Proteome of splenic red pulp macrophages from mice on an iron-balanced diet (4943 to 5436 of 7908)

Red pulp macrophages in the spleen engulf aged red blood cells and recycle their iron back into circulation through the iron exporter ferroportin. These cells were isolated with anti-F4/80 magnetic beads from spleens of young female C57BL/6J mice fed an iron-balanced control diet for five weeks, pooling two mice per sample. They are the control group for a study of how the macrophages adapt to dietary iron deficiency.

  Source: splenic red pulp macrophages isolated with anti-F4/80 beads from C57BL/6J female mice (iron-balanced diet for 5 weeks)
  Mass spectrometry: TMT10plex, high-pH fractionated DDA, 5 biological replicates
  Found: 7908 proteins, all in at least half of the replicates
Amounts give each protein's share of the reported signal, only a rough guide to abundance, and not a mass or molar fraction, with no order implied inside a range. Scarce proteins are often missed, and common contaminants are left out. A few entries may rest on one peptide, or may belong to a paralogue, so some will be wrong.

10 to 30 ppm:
Aagab [Q8R2R3]; Aars2 [Q14CH7]; Abat [P61922]; Abca13 [Q5SSE9]; Abcb6 [Q9DC29]; Abhd15 [B6DQM2]; Abhd4 [A0A0G2JEC8]; Acad12 [D3Z7X0]; Acot2 [Q9QYR9]; Adi1 [Q99JT9]; Aldoart2 [A6ZI47]; Alg12 [Q8VCA2]; Alyref [O08583]; Ambra1 [A2AH22]; Amy2a5 [P00688]; Ankib1 [A0A0G2JEA0]; Anln [Q8K298]; Anp32e [E9PZF5]; Ap1s2 [Q3TIV9]; Ap3m2 [Q8R2R9]; Ap5s1 [A2ANC6]; Apob [E9Q1Y3]; Apoo [Q9DCZ4]; Appbp2 [Q9DAX9]; Aptx [Q7TQC5]; Arhgef12 [F8VQN6]; Arnt [E9QLT6]; Aspm [Q8CJ27]; Atf7ip [Q7TT18]; Atg4b [A0A0R4J065].
Atg4c [Q811C2]; Atp5mf [P56135]; Banp [Q8VBU8]; BC100530 [Q497J0]; Blm [E9PZ97]; Bmp3 [A0A0G2JE75]; Bola3 [E9PX89]; Brat1 [E9QLK3]; Brd7 [O88665]; Brd9 [A0A0R4J175]; C1galt1 [Q9JJ06]; C1galt1c1 [Q9JMG2]; C1qa [P98086]; Ca13 [Q9D6N1]; Calcrl [A2AR99]; Calhm2 [D3Z2E8]; Camkmt [Q3U2J5]; Capn5 [O08688]; Carmil2 [Q3V3V9]; Casc3 [Q8K3W3]; Casp2 [P29594]; Cast [P51125]; Cav1 [H3BKG0]; Cavin1 [O54724]; Cbx8 [Q9QXV1]; Ccdc102a [B2RTE5]; Ccdc186 [Q8C9S4]; Ccdc50 [F6UK66]; Ccnd1 [P25322]; Ccr7 [P47774].
Cd28 [P31041]; Cd300lf [A2A6Z2]; Cdca7l [Q922M5]; Cdk10 [Q3UMM4]; Cdk14 [E9PVC7]; Cdkn1b [P46414]; Cdkn2c [Q60772]; Cdyl2 [Q9D5D8]; Cenpp [Q9CZ92]; Cep55 [Q8BT07]; Cep97 [Q9CZ62]; Cfl2 [P45591]; Chaf1a [Q9QWF0]; Chd1 [P40201]; Chfr [Q810L3]; Clcn3 [P51791]; Cmklr1 [P97468]; Copz2 [Q9JHH9]; Cox7a2 [P48771]; Cptp [Q8BS40]; Crbn [Q8C7D2]; Crocc2 [F6XLV1]; Ctbs [Q8R242]; Ctdnep1 [Q3TP92]; Ctdsp1 [P58466]; Cwc15 [Q9JHS9]; Cyp2s1 [D3Z7F1]; D3Ertd751e [F8WJL8]; Ddhd2 [Q80Y98]; Ddx3y [Q62095].
Dennd4a [E9Q8V6]; Denr [Q9CQJ6]; Depdc5 [E9QAT3]; Derl2 [Q8BNI4]; Dgcr8 [Q9EQM6]; Dgke [Q9R1C6]; Dhx33 [Q80VY9]; Dnase1l3 [O55070]; Dph2 [Q9CR25]; Dram2 [Q9CR48]; Drosha [F6QX82]; Egln1 [Q91YE3]; Eif1 [P48024]; Entpd6 [Q3U0P5]; Epdr1 [Q99M71]; Eps8 [Q08509]; Epsti1 [A0A140T8I6]; Ergic2 [Q9CR89]; Evi5 [F8VPT6]; Exosc4 [Q921I9]; F11r [O88792]; Fam104a [A2A6P4]; Fam126a [A0A0R4J0A5]; Fam169b [A0A140LIM4]; Fam20b [Q8VCS3]; Fbxo28 [Q8BIG4]; Fbxo30 [Q8BJL1]; Fhl1 [A2AEX6]; Fntb [D3YWJ4]; Frrs1 [A0A0G2JFP4].
Fyttd1 [Q91Z49]; Galt [A2AMS3]; Gapdh [A0A0A0MQF6]; Gar1 [D3YZ09]; Gatad2b [A1L3S7]; Gbp8 [Q2V6D6]; Gca [Q8VC88]; Gcat [O88986]; Gcnt1 [Q09324]; Gfra2 [O08842]; Ggps1 [Q3V0T8]; Gimap3 [Q99MI6]; Gm21992 [F7BGR7]; Gnaz [O70443]; Gnb4 [P29387]; Gnl3l [Q6PGG6]; Golph3l [H3BJ07]; Gosr1 [O88630]; Gp5 [O08742]; Gpr65 [A0A0R4J0Y2]; Gpx3 [P46412]; Gramd1b [D3YWR0]; Gspt2 [Q149F3]; H1fx [Q80ZM5]; H2ax [P27661]; Habp2 [E9Q092]; Hace1 [Q3U0D9]; Haus6 [Q6NV99]; Hcfc2 [Q9D968]; Hdac10 [Q6P3E7].
Hdgfl3 [Q9JMG7]; Heca [Q3V1N5]; Hid1 [Q8R1F6]; Hmgxb4 [Q80Y32]; Hps1 [A0A0R4J062]; Hus1 [Q8BQY8]; Ice1 [E9Q286]; Ids [Q08890]; Ifrd1 [P19182]; Ighmbp2 [A0A0B4J1E3]; Ighv1-72 [P06328]; Ikzf5 [Q8BU00]; Imp3 [Q921Y2]; Imp4 [Q8VHZ7]; Ino80e [A0A0U1RP78]; Insr [P15208]; Ip6k1 [Q6PD10]; Iqsec2 [A4GZ26]; Irf2bp2 [E9Q1P8]; Irf7 [D3Z4U9]; Irgq [Q8VIM9]; Irs2 [P81122]; Itfg2 [A0A0N4SW06]; Itpk1 [Q8BYN3]; J3QND8 (Protein Gm6768); Jchain [P01592]; Jup [Q02257]; Kalrn [A2CG49]; Kat14 [Q8CID0]; Kat5 [Q8CHK4].
Kcnj10 [Q56VN0]; Kcnj16 [Q9Z307]; Kctd18 [E0CZ26]; Kdelr3 [Q8R1L4]; Kdm4a [Q8BW72]; Kif5c [P28738]; Kifbp [Q6ZPU9]; Kit [F7DD14]; Kptn [G3X8R1]; Ksr1 [Q61097]; Kti12 [Q9D1R2]; Lacc1 [Q8BZT9]; Lage3 [J3JS94]; Lamtor4 [Q8CF66]; Lamtor5 [Q9D1L9]; Lhpp [Q9D7I5]; Lpgat1 [E9QL80]; Lrp1b [A2API5]; Lsm3 [P62311]; Lss [Q8BLN5]; Lztr1 [E9PUQ1]; Map3k1 [F8VQ72]; Mapda [Q80SY6]; Mark3 [Q03141]; Mbtd1 [Q6P5G3]; Mcat [Q8R3F5]; Mcpt4 [Q3UN88]; Mctp1 [E9PV86]; Mettl17 [E9Q7K9]; Mga [A2AWL7].
Mgll [D3YYS6]; Mib2 [Q8R516]; Micos13 [Q8R404]; Mindy3 [Q9CV28]; Mkrn2 [Q9ERV1]; Mmaa [Q8C7H1]; Mms22l [B1AUR6]; Mphosph6 [Q9D1Q1]; Mpi [Q3V100]; Mpnd [B8JJA2]; Mpst [Q99J99]; Mrpl11 [Q9CQF0]; Mrpl13 [F7CXG9]; Mrpl19 [Q9D338]; Mrpl23 [O35972]; Mrpl4 [Q9DCU6]; Mrpl46 [Q9EQI8]; Mrpl47 [Q8K2Y7]; Mrpl53 [Q9D1H8]; Mrpl58 [Q8R035]; Mrps11 [Q3U8Y1]; Mrps21 [P58059]; Msantd2 [Q6NZR2]; Msto1 [D3YX87]; Mtmr10 [Q7TPM9]; Mug1 [P28665]; Mybpc3 [E9Q9T8]; Myl12a [Q6ZWQ9]; Myl12b [Q3THE2]; Myo5a [D3YZ62].
N4bp1 [Q6A037]; Naa38 [Q9D2U5]; Nadsyn1 [Q711T7]; Ncam1 [A0A0A6YY47]; Ncdn [Q9Z0E0]; Ndrg1 [Q545R3]; Ndrg2 [Q9QYG0]; Ndufa3 [D3Z670]; Ndufa6 [Q9CQZ5]; Ndufaf3 [Q9JKL4]; Ndufb1 [P0DN34]; Ndufb8 [Q9D6J5]; Nedd9 [A0A0R4J212]; Neu1 [O35657]; Nfam1 [Q8R4V1]; Nfatc3 [Q3UZ64]; Nfia [Q02780]; Nme1 [P15532]; Nob1 [Q148S3]; Nom1 [Q3UFM5]; Nrf1 [Q99K73]; Nsmce1 [A0A0R4J0C0]; Nsun4 [Q9CZ57]; Nubpl [Q9CWD8]; Nucb1 [Q02819]; Nudt12 [Q9DCN1]; Nudt16l1 [Q8VHN8]; Nufip2 [Q5F2E7]; Numbl [O08919]; Ogfod1 [D3YTU2].
Orai2 [A5CVE1]; Ostc [Q78XF5]; Pafah1b3 [Q3TJC2]; Pag1 [A6H659]; Pask [Q8CEE6]; Pbk [Q9JJ78]; Pcmtd1 [P59913]; Pcnp [Q3UCC5]; Pdcd2 [A0A0R4J0N5]; Pdcd5 [P56812]; Pea15 [Q62048]; Pex13 [Q9D0K1]; Pfdn6 [G3UYF9]; Pgrmc1 [O55022]; Pgrmc2 [Q80UU9]; Phc2 [Q9QWH1]; Phf14 [G5E8S0]; Phf20l1 [Q8CCJ9]; Phykpl [Q8R1K4]; Pias4 [Q3ULQ6]; Pid1 [Q3UBG2]; Pigm [Q8C2R7]; Pik3ca [D3YY41]; Pilrb2 [A0A0G2JF84]; Pithd1 [Q8BWR2]; Plaat3 [Q8R3U1]; Plekhm1 [Q7TSI1]; Plk1 [Q07832]; Pmvk [D3YXP6]; Pnpla6 [A0A140LHU9].
Pofut1 [A2AMC3]; Poglut2 [Q9JHP7]; Poglut3 [G5E897]; Polr2j [O08740]; Pou2f1 [A0A0A0MQE0]; Ppic [P30412]; Ppil3 [Q9D6L8]; Ppm1d [Q9QZ67]; Ppp2r5c [Q60996]; Prf1 [A2RSY7]; Prkch [D3YWQ8]; Prodh [Q9WU79]; Prps1l3 [G3UXL2]; Psd3 [F6Z9E6]; Psmg3 [Q9CZH3]; Ptk2 [P34152]; Ptp4a2 [O70274]; Ptpn13 [G5E8B1]; Ptprm [P28828]; Ptpro [A0A0N4SUY2]; Pusl1 [A2ADA5]; Pyroxd1 [Q3TMV7]; Pyroxd2 [Q3U4I7]; Q80WR5; Q8BGC1; Q91WD4; Q9CYI0; Qsox2 [Q3TMX7]; Rab11a [P62492]; Rab11b [P46638].
Rab13 [Q9DD03]; Rab19 [P35294]; Rab20 [P35295]; Rab38 [Q5FW76]; Rab5if [Q9CQT9]; Rabepk [A2AUF7]; Rad17 [Q3UYY2]; Rasal1 [Q9Z268]; Rbm34 [Q8C5L7]; Rdh13 [Q8CEE7]; Rell1 [Q8K2J7]; Rer1 [Q9CQU3]; Rgl1 [E9Q8M9]; Rgl2 [Q61193]; Rgp1 [Q3TDM6]; Rgs10 [Q32MD7]; Rhob [P62746]; Ring1 [O35730]; Rmnd1 [Q8CI78]; Rnaseh2c [Q9CQ18]; Rnf214 [Q8BFU3]; Rnps1 [Q99M28]; Rpa3 [Q9CQ71]; Rpap1 [Q80TE0]; Rpl7l1 [Q9D8M4]; Rpusd4 [Q9CWX4]; Sacs [E9QNY8]; Sbno2 [Q7TNB8]; Sc5d [O88822]; Selenot [P62342].
Sema4b [Q62179]; Serhl [Q3U3G8]; Sfswap [Q3USH5]; Sgf29 [Q9DA08]; Sgol2b [J3QMK1]; Shprh [Q7TPQ3]; Sigirr [Q9JLZ8]; Sik3 [Q6P4S6]; Sipa1l3 [G3X9J0]; Sla [A0A0R4J247]; Slain1 [Q68FF7]; Slamf7 [A0A0A6YW73]; Slc12a4 [F8WIJ0]; Slc16a1 [P53986]; Slc25a17 [O70579]; Slc25a25 [A2ASZ8]; Slc25a32 [Q8BMG8]; Slc25a37 [Q920G8]; Slc25a40 [Q8BGP6]; Slc35a3 [Q8R1T4]; Slc35f6 [A0A0G2JEG3]; Slc37a2 [Q9WU81]; Slc38a1 [Q8K2P7]; Slc38a7 [Q8BWH0]; Slc43a1 [A2ATS4]; Slc7a8 [Q9QXW9]; Smg9 [Q9DB90]; Snap47 [Q8R570]; Snca [O55042]; Snip1 [Q8BIZ6].
Snrpd1 [P62315]; Snx13 [E9QNG6]; Snx14 [G3UX33]; Snx15 [D3Z479]; Snx25 [E9Q1K0]; Snx3 [O70492]; Sos2 [A0A0A0MQ87]; Sp140 [Q6NSQ5]; Sp2 [Q8BNQ4]; Spcs1 [A0A0R4J2A1]; Sphk2 [Q58E38]; Spin1 [Q61142]; Spns1 [A0A0U1RNZ2]; St7 [D3YUM7]; Stard4 [D3YW24]; Stfa2l1 [Q8BWM3]; Strada [Q3UUJ4]; Supt4h1a [P63271]; Supt7l [D3Z6Y8]; Tamm41 [G5E881]; Tarbp2 [P97473]; Tax1bp3 [Q9DBG9]; Tbc1d10a [P58802]; Tbc1d2 [B1AVH7]; Tec [P24604]; Tefm [Q5SSK3]; Terf2 [D3YZ08]; Tesc [D0EM45]; Tfe3 [A2AEW0]; Tfeb [F6W7D6].
Timm17b [Q545H3]; Timm23 [Q9CXU4]; Tm7sf2 [Q71KT5]; Tma16 [Q9CR02]; Tmc6 [B1ATB3]; Tmem106a [Q8VC04]; Tmem106b [Q80X71]; Tmem115 [Q543Y8]; Tmem135 [Q9CYV5]; Tmem186 [Q78HW2]; Tmem19 [Q91W52]; Tmem205 [Q91XE8]; Tmem230 [Q8CIB6]; Tmem260 [Q8BMD6]; Tmem87a [A2AQJ5]; Tmlhe [Q91ZE0]; Tomm40l [Q9CZR3]; Tpcn1 [Q9EQJ0]; Tpm2 [P58774]; Trabd [E9Q8R5]; Traf1 [P39428]; Tram2 [Q924Z5]; Trappc2 [Q5J9A9]; Trbv19 [A0A0B4J1H4]; Trim30d [E9PWL0]; Trmt10a [A0A0R4J205]; Trpc4ap [Q9JLV2]; Trps1 [G3UW90]; Tsc22d4 [Q9EQN3]; Ttc13 [D3YVV0].
Ttc39c [G3X8X1]; Tubb6 [Q3UMM1]; Txk [A0A0G2JG94]; Txnrd3 [Q99MD6]; U2af1l4 [E9PUZ3]; Ube2b [A2RSE4]; Ube2d1 [P61080]; Ube2v2 [Q9D2M8]; Ubqln1 [Q8R317]; Upf3a [Q3ULJ3]; Uprt [B1AVZ0]; Usf1 [E9Q722]; Usp12 [Q9D9M2]; Usp28 [Q5I043]; Vimp [A0A0U1RP62]; Vma21 [Q78T54]; Vps25 [A2A4J8]; Washc3 [Q9CR27]; Wbp11 [Q923D5]; Wdr24 [Q8CFJ9]; Wdr59 [D3Z1F9]; Wdr6 [Q99ME2]; Wdr74 [Q8VCG3]; Wrap73 [Q9JM98]; Xpnpep3 [B7ZMP1]; Yeats2 [Q3TUF7]; Yipf4 [Q8C407]; Yipf5 [Q9EQQ2]; Zbtb14 [Q08376]; Zbtb17 [Q60821].
Zbtb2 [Q3V3W4]; Zbtb33 [A2A3Z2]; Zc3h4 [E9Q8K8]; Zcchc4 [Q8BKW4]; Zdhhc17 [Q80TN5]; Zdhhc5 [Q8VDZ4]; Zfand1 [F7CFT1]; Zfp326 [A0A0R4J098]; Zfp384 [D3YX49]; Zfpl1 [E0CX79]; Zfyve19 [Q9DAZ9]; Zhx2 [Q8C0C0]; Znf276 [Q8CE64]; Znf865 [Q3U3I9].